Protein abundance in LPS plus IFN-γ-stimulated human THP-1 macrophages after a short vehicle (DMSO) treatment [1-324 of 5524]

PMA-differentiated THP-1 macrophages were stimulated with LPS and interferon-γ for 3 h, washed, and then incubated for 75 min in serum-free medium containing 0.1% DMSO, the vehicle for an S-acylation inhibitor. Whole-cell lysates were measured by data-independent acquisition LC-MS/MS.

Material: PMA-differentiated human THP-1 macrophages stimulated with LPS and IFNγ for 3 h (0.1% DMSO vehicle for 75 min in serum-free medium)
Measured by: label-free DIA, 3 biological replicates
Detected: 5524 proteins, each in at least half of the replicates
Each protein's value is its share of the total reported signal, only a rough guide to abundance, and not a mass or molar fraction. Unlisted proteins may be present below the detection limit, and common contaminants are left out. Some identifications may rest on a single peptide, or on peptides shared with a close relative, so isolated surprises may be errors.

| Rank | Symbol | Protein id | Amount (%) |
| --- | --- | --- | --- |
| 1 | H2AC21 | Q8IUE6 | 2.1 |
| 2 | ACTB | P60709 | 2 |
| 3 | CAP1 | Q01518 | 1.7 |
| 4 | H4C1 | P62805 | 1.6 |
| 5 | H3C1/H3-3A/H3C15 | P68431 | 1.4 |
| 6 | H2BC26 | Q8N257 | 1.3 |
| 7 | H2AC4/H2AC25/H2AC6 | P04908 | 0.92 |
| 8 | H2AX | P16104 | 0.9 |
| 9 | H1-4 | P10412 | 0.66 |
| 10 | ALDOA | P04075 | 0.64 |
| 11 | LGALS1 | P09382 | 0.62 |
| 12 | CA2 | P00918 | 0.62 |
| 13 | PPIA | P62937 | 0.61 |
| 14 | TMSB4X | P62328 | 0.61 |
| 15 | HSP90AA1 | P07900 | 0.56 |
| 16 | CFL1 | P23528 | 0.54 |
| 17 | S100A9 | P06702 | 0.54 |
| 18 | RPS27A | P62979 | 0.54 |
| 19 | ENO1 | P06733 | 0.53 |
| 20 | PKM | P14618 | 0.53 |
| 21 | GAPDH | P04406 | 0.52 |
| 22 | H1-5 | P16401 | 0.51 |
| 23 | VIM | P08670 | 0.51 |
| 24 | S100A8 | P05109 | 0.48 |
| 25 | EEF1A1 | P68104 | 0.47 |
| 26 | CALR | P27797 | 0.46 |
| 27 | TXN | P10599 | 0.44 |
| 28 | HSP90B1 | P14625 | 0.44 |
| 29 | PFN1 | P07737 | 0.43 |
| 30 | TUBA4A | P68366 | 0.43 |
| 31 | TPM4 | P67936 | 0.41 |
| 32 | HSPE1 | P61604 | 0.4 |
| 33 | HSPD1 | P10809 | 0.4 |
| 34 | P4HB | P07237 | 0.4 |
| 35 | HSPA8 | P11142 | 0.4 |
| 36 | HSP90AB1 | P08238 | 0.38 |
| 37 | PTMA | P06454 | 0.37 |
| 38 | NPM1 | P06748 | 0.37 |
| 39 | PPIB | P23284 | 0.37 |
| 40 | YWHAZ | P63104 | 0.37 |
| 41 | PGK1 | P00558 | 0.35 |
| 42 | TUBB6 | Q9BUF5 | 0.35 |
| 43 | SOD2 | P04179 | 0.34 |
| 44 | CTSD | P07339 | 0.33 |
| 45 | HSPA5 | P11021 | 0.33 |
| 46 | PPT1 | P50897 | 0.33 |
| 47 | LCP1 | P13796 | 0.32 |
| 48 | PRDX1 | Q06830 | 0.31 |
| 49 | LDHA | P00338 | 0.31 |
| 50 | PDIA3 | P30101 | 0.3 |
| 51 | TUBA1C | Q9BQE3 | 0.3 |
| 52 | NME1 | P15531 | 0.27 |
| 53 | TUBB | P07437 | 0.26 |
| 54 | HNRNPD | Q14103 | 0.26 |
| 55 | HNRNPA2B1 | P22626 | 0.25 |
| 56 | LARP1 | Q6PKG0 | 0.25 |
| 57 | S100A4 | P26447 | 0.25 |
| 58 | RPLP2 | P05387 | 0.25 |
| 59 | CLIC1 | O00299 | 0.24 |
| 60 | HSP90AB4P | Q58FF6 | 0.24 |
| 61 | HNRNPA1L2 | Q32P51 | 0.24 |
| 62 | PDIA6 | Q15084 | 0.23 |
| 63 | PRDX2 | P32119 | 0.23 |
| 64 | GSN | P06396 | 0.23 |
| 65 | RAN | P62826 | 0.23 |
| 66 | ITGB2 | P05107 | 0.23 |
| 67 | CANX | P27824 | 0.23 |
| 68 | LMNA | P02545 | 0.23 |
| 69 | ANXA2 | P07355 | 0.22 |
| 70 | TUBB4A | P04350 | 0.22 |
| 71 | HNRNPU | Q00839 | 0.22 |
| 72 | ATP5F1B | P06576 | 0.22 |
| 73 | FABP5 | Q01469 | 0.22 |
| 74 | MSN | P26038 | 0.21 |
| 75 | CALM1/CALM2/CALM3 | P0DP23 | 0.21 |
| 76 | YWHAE | P62258 | 0.21 |
| 77 | HMGA1 | P17096 | 0.2 |
| 78 | LDHB | P07195 | 0.2 |
| 79 | ACTR2 | P61160 | 0.2 |
| 80 | ATP5F1A | P25705 | 0.2 |
| 81 | RAP1A | P62834 | 0.2 |
| 82 | ANXA5 | P08758 | 0.19 |
| 83 | TAGLN2 | P37802 | 0.19 |
| 84 | HNRNPC | P07910 | 0.19 |
| 85 | RPS25 | P62851 | 0.19 |
| 86 | CAPG | P40121 | 0.19 |
| 87 | MIF | P14174 | 0.18 |
| 88 | MACROH2A1 | O75367 | 0.18 |
| 89 | YWHAG | P61981 | 0.18 |
| 90 | RPS19 | P39019 | 0.18 |
| 91 | ARPC4 | P59998 | 0.18 |
| 92 | RPL18 | Q07020 | 0.18 |
| 93 | NCL | P19338 | 0.18 |
| 94 | MYH9 | P35579 | 0.18 |
| 95 | HSPB1 | P04792 | 0.18 |
| 96 | RPS20 | P60866 | 0.18 |
| 97 | PRDX4 | Q13162 | 0.17 |
| 98 | MYL6 | P60660 | 0.17 |
| 99 | RPL27A | P46776 | 0.17 |
| 100 | MDH2 | P40926 | 0.17 |
| 101 | ARHGDIB | P52566 | 0.17 |
| 102 | RPL23A | P62750 | 0.17 |
| 103 | WDR1 | O75083 | 0.16 |
| 104 | VDAC1 | P21796 | 0.16 |
| 105 | EEF2 | P13639 | 0.16 |
| 106 | YWHAB | P31946 | 0.16 |
| 107 | ARPC1B | O15143 | 0.16 |
| 108 | TALDO1 | P37837 | 0.16 |
| 109 | RPL5 | P46777 | 0.16 |
| 110 | MDH1 | P40925 | 0.16 |
| 111 | HNRNPK | P61978 | 0.16 |
| 112 | TUBB4B | P68371 | 0.15 |
| 113 | ARPC5 | O15511 | 0.15 |
| 114 | HNRNPA3 | P51991 | 0.15 |
| 115 | GLO1 | Q04760 | 0.15 |
| 116 | RPS8 | P62241 | 0.15 |
| 117 | RPSA | P08865 | 0.15 |
| 118 | WARS1 | P23381 | 0.15 |
| 119 | HMGB1 | P09429 | 0.14 |
| 120 | RPL11 | P62913 | 0.14 |
| 121 | CAPZA1 | P52907 | 0.14 |
| 122 | TPI1 | P60174 | 0.14 |
| 123 | RPS18 | P62269 | 0.14 |
| 124 | RPL31 | P62899 | 0.14 |
| 125 | IARS1 | P41252 | 0.14 |
| 126 | HNRNPA1 | P09651 | 0.14 |
| 127 | RAC2 | P15153 | 0.14 |
| 128 | EEF1B2 | P24534 | 0.13 |
| 129 | ANXA1 | P04083 | 0.13 |
| 130 | SH3BGRL3 | Q9H299 | 0.13 |
| 131 | XRCC5 | P13010 | 0.13 |
| 132 | GPI | P06744 | 0.13 |
| 133 | ERP29 | P30040 | 0.13 |
| 134 | GNAI2 | P04899 | 0.13 |
| 135 | RPL35 | P42766 | 0.13 |
| 136 | RPL4 | P36578 | 0.13 |
| 137 | RPL22 | P35268 | 0.13 |
| 138 | RPS2 | P15880 | 0.13 |
| 139 | RPL10A | P62906 | 0.13 |
| 140 | S100A6 | P06703 | 0.12 |
| 141 | RPL7 | P18124 | 0.12 |
| 142 | TAF15 | Q92804 | 0.12 |
| 143 | ACTN4 | O43707 | 0.12 |
| 144 | RPL29 | P47914 | 0.12 |
| 145 | RPL7A | P62424 | 0.12 |
| 146 | DDX5 | P17844 | 0.12 |
| 147 | RPS11 | P62280 | 0.12 |
| 148 | RPL12 | P30050 | 0.12 |
| 149 | GSTP1 | P09211 | 0.12 |
| 150 | SLC25A3 | Q00325 | 0.12 |
| 151 | HMGB2 | P26583 | 0.12 |
| 152 | RPL13 | P26373 | 0.12 |
| 153 | EIF4A1 | P60842 | 0.12 |
| 154 | RPS13 | P62277 | 0.12 |
| 155 | TPP1 | O14773 | 0.12 |
| 156 | ACTN1 | P12814 | 0.11 |
| 157 | RPL14 | P50914 | 0.11 |
| 158 | RACK1 | P63244 | 0.11 |
| 159 | ARPC2 | O15144 | 0.11 |
| 160 | STIP1 | P31948 | 0.11 |
| 161 | HNRNPH1 | P31943 | 0.11 |
| 162 | SRSF6 | Q13247 | 0.11 |
| 163 | LASP1 | Q14847 | 0.11 |
| 164 | GANAB | Q14697 | 0.11 |
| 165 | TPT1 | P13693 | 0.11 |
| 166 | STMN1 | P16949 | 0.11 |
| 167 | PARK7 | Q99497 | 0.11 |
| 168 | RPS9 | P46781 | 0.11 |
| 169 | RPL6 | Q02878 | 0.11 |
| 170 | RPL28 | P46779 | 0.1 |
| 171 | ESD | P10768 | 0.1 |
| 172 | H2BC5/H2BC4/H2BC18/… | P58876 | 0.1 |
| 173 | ARPC3 | O15145 | 0.1 |
| 174 | RPL13A | P40429 | 0.1 |
| 175 | RPS3A | P61247 | 0.1 |
| 176 | RPL23 | P62829 | 0.1 |
| 177 | HSPA9 | P38646 | 0.1 |
| 178 | PGD | P52209 | 0.1 |
| 179 | HNRNPR | O43390 | 0.1 |
| 180 | CCT8 | P50990 | 0.1 |
| 181 | RPS3 | P23396 | 0.1 |
| 182 | CDC37 | Q16543 | 0.1 |
| 183 | HNRNPM | P52272 | 0.1 |
| 184 | ILF2 | Q12905 | 0.1 |
| 185 | HDGF | P51858 | 0.1 |
| 186 | IDH2 | P48735 | 0.1 |
| 187 | EIF5A | P63241 | 0.1 |
| 188 | AK2 | P54819 | 0.1 |
| 189 | RPL26 | P61254 | 0.099 |
| 190 | RPL3 | P39023 | 0.099 |
| 191 | KHDRBS1 | Q07666 | 0.099 |
| 192 | ACTR3 | P61158 | 0.098 |
| 193 | QPRT | Q15274 | 0.098 |
| 194 | RPLP0 | P05388 | 0.098 |
| 195 | FABP4 | P15090 | 0.098 |
| 196 | EEF1G | P26641 | 0.097 |
| 197 | SUMO3 | P55854 | 0.097 |
| 198 | CAPZB | P47756 | 0.097 |
| 199 | RPL24 | P83731 | 0.097 |
| 200 | RPL21 | P46778 | 0.096 |
| 201 | ARF1 | P84077 | 0.096 |
| 202 | RPS4X | P62701 | 0.095 |
| 203 | H1-0 | P07305 | 0.095 |
| 204 | PNP | P00491 | 0.094 |
| 205 | EEF1D | P29692 | 0.094 |
| 206 | RPS26 | P62854 | 0.094 |
| 207 | YBX1 | P67809 | 0.094 |
| 208 | RPS12 | P25398 | 0.093 |
| 209 | CS | O75390 | 0.093 |
| 210 | HINT1 | P49773 | 0.092 |
| 211 | RPS15 | P62841 | 0.092 |
| 212 | RPS15A | P62244 | 0.092 |
| 213 | CCT7 | Q99832 | 0.092 |
| 214 | TKT | P29401 | 0.091 |
| 215 | CCT3 | P49368 | 0.091 |
| 216 | CD44 | P16070 | 0.091 |
| 217 | NUCKS1 | Q9H1E3 | 0.09 |
| 218 | RPL17 | P18621 | 0.09 |
| 219 | PCBP1 | Q15365 | 0.089 |
| 220 | PRKCSH | P14314 | 0.089 |
| 221 | XRCC6 | P12956 | 0.088 |
| 222 | FAU | P62861 | 0.087 |
| 223 | RPL19 | P84098 | 0.087 |
| 224 | SOD1 | P00441 | 0.086 |
| 225 | RPL9 | P32969 | 0.086 |
| 226 | NAP1L1 | P55209 | 0.086 |
| 227 | SRSF3 | P84103 | 0.084 |
| 228 | RPS27 | P42677 | 0.084 |
| 229 | RPL34 | P49207 | 0.084 |
| 230 | MARCKS | P29966 | 0.084 |
| 231 | RPL8 | P62917 | 0.084 |
| 232 | GPNMB | Q14956 | 0.082 |
| 233 | ALDOC | P09972 | 0.082 |
| 234 | RPL39/RPL39P5 | P62891 | 0.082 |
| 235 | TUFM | P49411 | 0.081 |
| 236 | GPX1 | P07203 | 0.081 |
| 237 | AHNAK | Q09666 | 0.08 |
| 238 | CCT2 | P78371 | 0.08 |
| 239 | VDAC3 | Q9Y277 | 0.08 |
| 240 | FSCN1 | Q16658 | 0.079 |
| 241 | HYOU1 | Q9Y4L1 | 0.079 |
| 242 | CAT | P04040 | 0.077 |
| 243 | ANPEP | P15144 | 0.076 |
| 244 | CCT6A | P40227 | 0.076 |
| 245 | TPD52L2 | O43399 | 0.076 |
| 246 | SLC25A6 | P12236 | 0.076 |
| 247 | HNRNPDL | O14979 | 0.076 |
| 248 | PSME1 | Q06323 | 0.075 |
| 249 | RAB10 | P61026 | 0.075 |
| 250 | SFPQ | P23246 | 0.075 |
| 251 | CCT4 | P50991 | 0.075 |
| 252 | RPL27 | P61353 | 0.075 |
| 253 | PPP2R1A | P30153 | 0.075 |
| 254 | SERBP1 | Q8NC51 | 0.074 |
| 255 | PTGES3 | Q15185 | 0.074 |
| 256 | ANXA6 | P08133 | 0.074 |
| 257 | ARHGDIA | P52565 | 0.074 |
| 258 | SUB1 | P53999 | 0.074 |
| 259 | GSTK1 | Q9Y2Q3 | 0.073 |
| 260 | SYNCRIP | O60506 | 0.073 |
| 261 | ABRACL | Q9P1F3 | 0.073 |
| 262 | RPS23 | P62266 | 0.072 |
| 263 | LMNB1 | P20700 | 0.071 |
| 264 | TLN1 | Q9Y490 | 0.071 |
| 265 | RUVBL1 | Q9Y265 | 0.071 |
| 266 | PDIA4 | P13667 | 0.07 |
| 267 | PSMA1 | P25786 | 0.069 |
| 268 | SQOR | Q9Y6N5 | 0.069 |
| 269 | PABPC4 | Q13310 | 0.069 |
| 270 | ILF3 | Q12906 | 0.069 |
| 271 | ARL8A | Q96BM9 | 0.068 |
| 272 | PRDX3 | P30048 | 0.068 |
| 273 | HCLS1 | P14317 | 0.068 |
| 274 | HSPA6 | P17066 | 0.068 |
| 275 | MYL12B/MYL12A | O14950 | 0.068 |
| 276 | CLTC | Q00610 | 0.067 |
| 277 | ST13P5 | Q8NFI4 | 0.067 |
| 278 | PARP1 | P09874 | 0.067 |
| 279 | NONO | Q15233 | 0.067 |
| 280 | DDOST | P39656 | 0.066 |
| 281 | TXNDC12 | O95881 | 0.066 |
| 282 | RBMX | P38159 | 0.066 |
| 283 | CSDE1 | O75534 | 0.066 |
| 284 | GDI2 | P50395 | 0.066 |
| 285 | RAB11B | Q15907 | 0.065 |
| 286 | SNRPB | P14678 | 0.065 |
| 287 | EFHD2 | Q96C19 | 0.065 |
| 288 | VAPA | Q9P0L0 | 0.065 |
| 289 | CCT5 | P48643 | 0.064 |
| 290 | DPYSL2 | Q16555 | 0.064 |
| 291 | NAP1L4 | Q99733 | 0.064 |
| 292 | RAB5C | P51148 | 0.064 |
| 293 | APMAP | Q9HDC9 | 0.064 |
| 294 | CYRIB | Q9NUQ9 | 0.063 |
| 295 | SET | Q01105 | 0.063 |
| 296 | NME2P1 | O60361 | 0.063 |
| 297 | HNRNPL | P14866 | 0.062 |
| 298 | PSMA6 | P60900 | 0.062 |
| 299 | ZYX | Q15942 | 0.062 |
| 300 | DDT | P30046 | 0.062 |
| 301 | TCP1 | P17987 | 0.061 |
| 302 | RHOA | P61586 | 0.061 |
| 303 | LYZ | P61626 | 0.061 |
| 304 | VDAC2 | P45880 | 0.061 |
| 305 | PSMA7 | O14818 | 0.06 |
| 306 | PRDX6 | P30041 | 0.06 |
| 307 | ST13 | P50502 | 0.06 |
| 308 | PSMA5 | P28066 | 0.06 |
| 309 | PPIF | P30405 | 0.06 |
| 310 | DBI | P07108 | 0.059 |
| 311 | OLA1 | Q9NTK5 | 0.059 |
| 312 | RPL36A | P83881 | 0.059 |
| 313 | AHCY | P23526 | 0.059 |
| 314 | HADH | Q16836 | 0.059 |
| 315 | BSG | P35613 | 0.058 |
| 316 | HMGN2 | P05204 | 0.058 |
| 317 | NME2 | P22392 | 0.057 |
| 318 | GRK2 | P25098 | 0.057 |
| 319 | RANBP1 | P43487 | 0.057 |
| 320 | RPS5 | P46782 | 0.057 |
| 321 | NPC2 | P61916 | 0.056 |
| 322 | IMMT | Q16891 | 0.056 |
| 323 | ATP5PB | P24539 | 0.055 |
| 324 | PSMA3 | P25788 | 0.055 |

Histones, actin, glycolytic enzymes and chaperones lead the list, along with the myeloid alarmins S100A8 and S100A9. The abundance of histones partly reflects how efficiently they are extracted and detected by this workflow.